## Methionine aminopeptidase 2 (METAP2), Bos taurus

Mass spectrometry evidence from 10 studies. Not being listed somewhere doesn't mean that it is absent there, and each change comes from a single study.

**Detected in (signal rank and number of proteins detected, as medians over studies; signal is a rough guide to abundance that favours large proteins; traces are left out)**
MDBK cells (Bos taurus with Caprine alphaherpesvirus 1) [#760 of 3100 (1 study)]
MDBK cells [#780 of 3100 (1 study)]
rumen wall [#380 of 560 (1 study)]
myoblasts [#1200 of 4800 (1 study)]
testis [#1300 of 4400 (1 study)]
granulosa cells [#1800 of 4100 (1 study)]
rumen epithelium [#1600 of 3000 (1 study)]
blastocyst [#1600 of 2300 (1 study)]
anterior pituitary [#2000 of 3800 (1 study)]
kidney [#2500 of 5200 (1 study)]
arcuate nucleus [#2400 of 4300 (1 study)]